RAB3B – Ras-related protein Rab-3B, Homo sapiens (entries 1 to 218 of 436)

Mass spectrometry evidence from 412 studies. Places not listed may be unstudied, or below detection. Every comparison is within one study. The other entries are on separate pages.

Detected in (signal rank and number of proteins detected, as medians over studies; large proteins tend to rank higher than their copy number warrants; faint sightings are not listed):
• pancreatic β-like cell spheroids: no. 85 of 2400 (1 study)
• temporal lobe: no. 140 of 3800 (1 study)
• occipital cortex: no. 160 of 3800 (1 study)
• parietal cortex: no. 170 of 3700 (1 study)
• seminal plasma: no. 67 of 460 (2 studies, 47 to 87)
• chorionic villi: no. 130 of 1500 (1 study)
• IMR-90 cells: no. 330 of 7500 (1 study)
• semen: no. 140 of 1300 (2 studies, 89 to 200)
• BJ fibroblasts: no. 230 of 2500 (1 study)
• MRC-5 cells (Homo sapiens with Simian adenovirus Y25 with Severe acute respiratory syndrome coronavirus 2): no. 350 of 5900 (1 study)
• NCI-H660 cells: no. 500 of 9500 (1 study)
• medulla oblongata: no. 280 of 2900 (1 study)
• endometrium: no. 350 of 4000 (1 study)
• bone marrow stromal stem cells: no. 400 of 3700 (1 study)
• appendix: no. 320 of 2000 (1 study)
• tonsil: no. 420 of 2200 (1 study)
• ES-2 cells: no. 660 of 4800 (1 study)
• iPSC-derived midbrain dopaminergic neurons: no. 810 of 6800 (2 studies, 260 to 1400)
• BE(2)-C cells: no. 900 of 7400 (1 study)
• KCNR cells: no. 990 of 8700 (1 study)
• TIG-3 cells: no. 880 of 6700 (1 study)
• MRC-5 cells: no. 640 of 3500 (3 studies, 470 to 870)
• LX-2 cells: no. 960 of 7300 (2 studies, 680 to 1200)
• BJ-5ta cells: no. 920 of 6400 (1 study)
• oral squamous cell carcinoma: no. 780 of 4600 (1 study)
• BLM cells: no. 1000 of 7700 (1 study)
• H1299 cells: no. 1100 of 7500 (2 studies, 1000 to 1200)
• Mast97 cells: no. 1200 of 8700 (1 study)
• placenta: no. 580 of 2000 (2 studies, 250 to 910)
• seminal vesicle: no. 560 of 1800 (1 study)
• meibomian gland carcinoma cells: no. 810 of 3800 (1 study)
• MAST109 cells: no. 1300 of 8700 (1 study)
• anus: no. 700 of 2600 (1 study)
• LPS141 cells: no. 1300 of 8200 (1 study)
• pancreatic islets: no. 1000 of 5200 (2 studies, 700 to 1400)
• dermal fibroblasts: no. 1100 of 5700 (9 studies, middle half 980 to 1300)
• intestinal epithelial cell monolayers: no. 1100 of 5500 (1 study)
• AC16 cells: no. 1200 of 6500 (2 studies, 900 to 1500)
• BEAS-2B cells: no. 1100 of 5100 (2 studies, 820 to 1400)
• OVCAR-8 cells: no. 1200 of 6000 (3 studies, 1200 to 3700)
• cardiac fibroblasts: no. 1000 of 3900 (1 study)
• osteoblasts: no. 1300 of 7100 (1 study)
• skin fibroblasts: no. 1000 of 4100 (8 studies, middle half 630 to 1800)
• CHME3 cells: no. 1000 of 3800 (1 study)
• A1847 cells: no. 1100 of 4400 (1 study)
• WI-38 cells: no. 840 of 2500 (1 study)
• HFF cells infected with parasites (Toxoplasma gondii with Homo sapiens): no. 1100 of 4000 (1 study)
• U-87 MG cells: no. 1500 of 7400 (3 studies, 1500 to 3400)
• HMC3 cells: no. 1600 of 8100 (2 studies, 1100 to 2000)
• HFF-1 cells: no. 1300 of 5400 (3 studies, 600 to 1400)
• sperm: no. 1100 of 4000 (7 studies, 190 to 4200)
• Tig120 fibroblasts: no. 1000 of 3500 (1 study)
• pancreatic neuroendocrine neoplasm: no. 1500 of 7000 (1 study)
• prostate: no. 920 of 2500 (3 studies, 580 to 3700)
• DKFZ-BT40 cells: no. 1400 of 5600 (1 study)
• aortic endothelial cells: no. 1700 of 8600 (1 study)
• pheochromocytoma cells: no. 1100 of 3600 (1 study)
• pancreatic stellate cells: no. 1200 of 4200 (1 study)
• HMEC-1 cells: no. 1100 of 3300 (1 study)
• cancer-associated fibroblasts: no. 1600 of 6700 (2 studies, 1000 to 2200)
• hTERT RPE-1 cells: no. 1600 of 7100 (3 studies, 1500 to 1800)
• H460 cells: no. 1100 of 3000 (1 study)
• 1411H cells: no. 900 of 2100 (1 study)
• brain: no. 1300 of 4300 (2 studies, 180 to 2400)
• fibroblasts: no. 1500 of 5700 (6 studies, 370 to 3700)
• podocytes: no. 1000 of 2700 (2 studies, 920 to 1100)
• iPSC-derived neurons: no. 1700 of 6900 (5 studies, 870 to 3100)
• hESC-derived organoids: no. 1700 of 7200 (1 study)
• HFF-1 cells (Homo sapiens with Human betaherpesvirus 5): no. 1500 of 5100 (1 study)
• 1BR3-hTERT cells: no. 1800 of 7400 (1 study)
• COR-L24 cells: no. 1900 of 8500 (1 study)
• olfactory bulb: no. 1200 of 3000 (2 studies, 1000 to 1300)
• RPE1 cells: no. 1500 of 4600 (3 studies, 1400 to 2500)
• amniotic fluid cells: no. 1100 of 2700 (1 study)
• Hs68 cells: no. 740 of 1200 (1 study)
• blood outgrowth endothelial cells: no. 2000 of 8300 (1 study)
• intestinal organoid monolayers (Homo sapiens with microbial community): no. 1700 of 6300 (1 study)
• renal proximal tubular epithelial cells (Homo sapiens with BK polyomavirus): no. 1900 of 7500 (1 study)
• bile duct: no. 1500 of 4600 (1 study)
• DKFZ-BT66 cells: no. 1700 of 5700 (1 study)
• myotubes: no. 1600 of 4800 (1 study)
• low-grade serous ovarian cancer cells: no. 1300 of 3400 (1 study)
• thyroid: no. 1100 of 2200 (1 study)
• VCaP cells: no. 1800 of 6300 (2 studies, 840 to 2800)
• EA.hy926 cells: no. 2100 of 7900 (2 studies, 1400 to 2700)
• ovary: no. 1400 of 3600 (2 studies, 180 to 2600)
• WPMY-1 cells: no. 1300 of 3100 (1 study)
• ChiPS4 cells: no. 1500 of 3900 (1 study)
• brain endothelial cells: no. 2200 of 8500 (1 study)
• A431 cells: no. 1700 of 5200 (2 studies, 1300 to 2100)
• HFFF-TERT fibroblasts (Homo sapiens with Vaccinia virus): no. 2000 of 6900 (2 studies, 1300 to 2700)
• dental pulp stem cells: no. 1600 of 4400 (1 study)
• DU145 cells: no. 1900 of 6200 (2 studies, 1700 to 2100)
• renal proximal tubular epithelial cells: no. 2100 of 7500 (1 study)
• MCF7-TR cells: no. 1400 of 3100 (1 study)
• prefrontal cortex: no. 2300 of 8500 (1 study)
• trophectoderm-like cells: no. 2300 of 8600 (1 study)
• mesangial cells: no. 2100 of 6800 (1 study)
• head and neck squamous cell carcinoma tumor: no. 2400 of 9200 (1 study)
• iPSC-derived endothelial cells: no. 2100 of 6700 (1 study)
• liver endothelial cells: no. 2300 of 8400 (1 study)
• foreskin fibroblasts: no. 1400 of 3000 (3 studies, 900 to 1800)
• cardiac endothelial cells: no. 2400 of 8400 (1 study)
• IGROV1 cells: no. 1900 of 5200 (1 study)
• iPSC-derived cortical neurons: no. 1900 of 5500 (2 studies, 540 to 3300)
• cerebral organoids: no. 2200 of 6800 (5 studies, 1700 to 4300)
• choroid plexus organoids: no. 2100 of 6300 (1 study)
• adipose-derived stem cells: no. 1500 of 3100 (1 study)
• induced pluripotent stem cells: no. 2400 of 7700 (13 studies, middle half 1700 to 2900)
• hippocampus: no. 1700 of 4200 (3 studies, 1200 to 2600)
• frontal cortex: no. 1600 of 3700 (3 studies, 130 to 2900)
• proximal tubular epithelial cells: no. 2200 of 6400 (1 study)
• MDA-MB-436 cells: no. 1100 of 1600 (1 study)
• iPSC-derived cardiomyocyte differentiation culture: no. 1800 of 4400 (1 study)
• Huh7 cells (Homo sapiens with Poliovirus): no. 1200 of 1800 (1 study)
• HFFF-TERT fibroblasts: no. 2300 of 6900 (2 studies, 1300 to 3300)
• fibroblasts (Homo sapiens with Murine respirovirus): no. 2400 of 7300 (1 study)
• trophectoderm stem cells: no. 1500 of 3000 (1 study)
• SK-OV-3 cells: no. 1900 of 4900 (1 study)
• prostate cancer organoids: no. 2400 of 7100 (1 study)
• Caki-1 cells: no. 1700 of 3400 (1 study)
• naive pluripotent stem cells: no. 1900 of 4300 (1 study)
• kidney tubular epithelial cells: no. 2800 of 9200 (1 study)
• iPS cells: no. 1800 of 3800 (4 studies, 1300 to 2900)
• DLD-1 cells: no. 2500 of 6600 (3 studies, 2400 to 3300)
• iPSC-derived cardiomyocytes: no. 2800 of 8600 (2 studies, 1200 to 4400)
• NT2-D1 cells: no. 2100 of 4800 (1 study)
• midbrain organoids: no. 2400 of 6300 (1 study)
• adrenal gland: no. 2300 of 5600 (2 studies, 460 to 4100)
• HFE145 cells: no. 1500 of 2400 (1 study)
• iPSC-derived astrocytes: no. 2600 of 6900 (2 studies, 1800 to 3300)
• HFFF-TERT fibroblasts (Homo sapiens with human cytomegalovirus): no. 2300 of 5800 (1 study)
• endothelial colony forming cells: no. 2800 of 8300 (1 study)
• olfactory neuroepithelial cells: no. 1700 of 2900 (1 study)
• dermal lymphatic endothelial cells: no. 2100 of 4600 (1 study)
• T24 cells: no. 2800 of 7700 (2 studies, 2100 to 3400)
• HPNE cells: no. 2200 of 4900 (1 study)
• embryonic stem cells: no. 2700 of 7200 (5 studies, 1700 to 3400)
• Huh1 cells: no. 2400 of 5900 (2 studies, 1700 to 3100)
• HT-1080 cells: no. 2300 of 5000 (5 studies, 1600 to 3200)
• pluripotent stem cells: no. 2400 of 5600 (1 study)
• lung endothelial cells: no. 3000 of 8500 (1 study)
• patient-derived tumoroids: no. 2600 of 6600 (1 study)
• jejunal enteroids: no. 2600 of 6700 (1 study)
• U2OS cells: no. 2600 of 6600 (13 studies, middle half 2200 to 3600)
• bone marrow mesenchymal progenitor cells: no. 1900 of 3500 (1 study)
• placental villi (Homo sapiens with Zika virus): no. 1900 of 3200 (1 study)
• AC16 cells (Homo sapiens with Severe acute respiratory syndrome coronavirus 2): no. 2200 of 4400 (1 study)
• placental villi: no. 1900 of 3200 (1 study)
• Huh7 cells: no. 3000 of 7900 (6 studies, 790 to 3700)
• HPAF-II cells: no. 2400 of 4900 (1 study)
• kidney endothelial cells: no. 3100 of 8500 (1 study)
• bone marrow mesenchymal stem cells: no. 2500 of 5500 (2 studies, 2400 to 2700)
• ACHN cells: no. 2000 of 3400 (1 study)
• induced neurons: no. 2900 of 7000 (4 studies, 1400 to 4500)
• BT40 cells: no. 2400 of 4600 (1 study)
• bone marrow mesenchymal stromal cells: no. 2700 of 5800 (1 study)
• endothelial cells: no. 2300 of 4300 (1 study)
• iPSC-derived midbrain progenitor cells: no. 2900 of 6700 (1 study)
• A549 cells (Homo sapiens with Human adenovirus C serotype 5): no. 2600 of 5600 (1 study)
• HCT116 cells: no. 2900 of 6700 (15 studies, middle half 2500 to 3800)
• giant cell tumor of bone cells: no. 3000 of 7000 (1 study)
• fibroblasts (Homo sapiens with human cytomegalovirus): no. 2900 of 6600 (1 study)
• temporal cortex: no. 2500 of 4800 (2 studies, 2100 to 2800)
• ECRF24 cells: no. 2100 of 3300 (1 study)
• bone marrow plasma cells: no. 2800 of 5900 (1 study)
• 1321N1 cells: no. 3800 of 11000 (1 study)
• HUVEC: no. 2900 of 6300 (6 studies, 1100 to 4600)
• hepatic stellate cells: no. 2900 of 6400 (1 study)
• SNU-423 cells: no. 3000 of 6600 (1 study)
• brain organoids (Homo sapiens with Oropouche virus): no. 2700 of 5200 (1 study)
• colorectal cancer organoids: no. 2900 of 6200 (1 study)
• LNCaP cells: no. 2900 of 6300 (4 studies, 630 to 3300)
• hepatocyte-like cells: no. 2100 of 3300 (1 study)
• cerebral cortex: no. 2800 of 5500 (4 studies, 2200 to 3500)
• embryoid bodies: no. 3200 of 7200 (1 study)
• KYSE-270 cells: no. 3400 of 8300 (1 study)
• myoblasts: no. 2200 of 3400 (1 study)
• entorhinal cortex: no. 2600 of 4800 (1 study)
• HFFF-TERT fibroblasts (Homo sapiens with Human betaherpesvirus 5): no. 3200 of 7000 (2 studies, 2900 to 3500)
• SK-N-SH cells (Homo sapiens with Severe acute respiratory syndrome coronavirus 2): no. 2600 of 4600 (1 study)
• CuFi-5 cells: no. 2300 of 3700 (1 study)
• trophoblast stem cells: no. 2500 of 4400 (1 study)
• premotor cortex: no. 2400 of 3700 (1 study)
• brainstem: no. 2500 of 4000 (1 study)
• iPSC-derived neuronal cells: no. 3400 of 7600 (1 study)
• pancreatic duct-like organoids: no. 2800 of 5200 (2 studies, 2400 to 3200)
• SW480 cells: no. 3500 of 7900 (5 studies, 1400 to 4400)
• prostate cancer cells: no. 3600 of 8400 (2 studies, 2700 to 4500)
• Huh7 cells (Homo sapiens with Severe acute respiratory syndrome coronavirus 2): no. 3400 of 7600 (1 study)
• PC-3 cells: no. 3700 of 9000 (1 study)
• colon cancer cells: no. 3100 of 6100 (1 study)
• myoblasts (Homo sapiens with Zika virus): no. 2300 of 3300 (1 study)
• mesenchymal stem cells: no. 2300 of 3300 (3 studies, 1500 to 2800)
• pluripotent stem cell-derived neurons: no. 2500 of 4100 (1 study)
• hippocampal graft (Homo sapiens with Mus musculus): no. 3500 of 7600 (1 study)
• umbilical vein endothelial cells: no. 3100 of 5900 (2 studies, 1900 to 4300)
• ARPE-19 cells: no. 3700 of 8300 (1 study)
• HFFF2 cells: no. 3300 of 6700 (1 study)
• RKO cells: no. 3500 of 7000 (3 studies, 1800 to 4200)
• lung microvascular endothelial cells: no. 2800 of 4600 (1 study)
• SaOS-2 cells: no. 3500 of 7000 (1 study)
• osteosarcoma cells: no. 3500 of 7100 (1 study)
• enteroids: no. 3300 of 6300 (1 study)
• A673 cells: no. 3300 of 5900 (2 studies, 3200 to 3300)
• tumor pericytes: no. 3200 of 5600 (1 study)
• HFFF2 cells (Homo sapiens with Human betaherpesvirus 5): no. 3500 of 6800 (1 study)
• A549 cells: no. 3600 of 7300 (13 studies, middle half 2900 to 4200)
• HSMM-C3 cells: no. 2700 of 4100 (1 study)
• HAP1 cells: no. 3600 of 7100 (9 studies, middle half 3200 to 4200)
• CaOV3 cells: no. 3100 of 5000 (1 study)
• A-498 cells: no. 3800 of 7400 (1 study)
• pancreatic tumor: no. 4000 of 8200 (2 studies, 2500 to 5400)
• SKOV3-IP1 cells: no. 3500 of 6300 (1 study)
• 143B cells: no. 3000 of 4500 (1 study)
• N/TERT-1 keratinocytes: no. 3700 of 6900 (1 study)
• placenta barrier model: no. 3700 of 7000 (1 study)
• HUVEC-CS cells: no. 3400 of 5900 (1 study)